**Staphylococcus aureus SAUSA300_1674 (Serine protease HtrA-like)**

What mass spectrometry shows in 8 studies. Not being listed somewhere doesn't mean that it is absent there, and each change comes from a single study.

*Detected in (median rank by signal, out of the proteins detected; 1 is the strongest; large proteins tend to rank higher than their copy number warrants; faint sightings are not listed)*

cultured cells	rank 230 of 1400 (7 studies, 90 to 330)

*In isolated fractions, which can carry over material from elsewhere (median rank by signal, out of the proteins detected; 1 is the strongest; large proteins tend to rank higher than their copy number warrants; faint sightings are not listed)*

cultured cells, cell surface	rank 43 of 560 (1 study)
cultured cells, culture medium	rank 220 of 1400 (1 study)

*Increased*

6 µM L15 (5 h) vs DMSO [Staphylococcus aureus USA300 Lac (JE2) cells]: 2.6-fold (n=4)
cefazolin (16 µg/mL) vs untreated [Staphylococcus aureus USA300 JE2 cultures in BHI broth]: 2.3-fold (n=3)